== argC probable, Haloferax volcanii [HVO_0045] ==

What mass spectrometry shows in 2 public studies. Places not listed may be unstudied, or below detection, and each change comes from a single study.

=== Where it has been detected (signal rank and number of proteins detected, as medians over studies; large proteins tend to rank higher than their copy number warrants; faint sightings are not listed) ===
  cultured cells | #860 of 2200 (1 study)

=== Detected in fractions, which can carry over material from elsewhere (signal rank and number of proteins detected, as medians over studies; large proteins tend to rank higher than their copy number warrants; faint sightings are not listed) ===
  cultured cells, soluble fraction | #160 of 2200 (1 study)
  cultured cells, membranes | #390 of 2200 (1 study)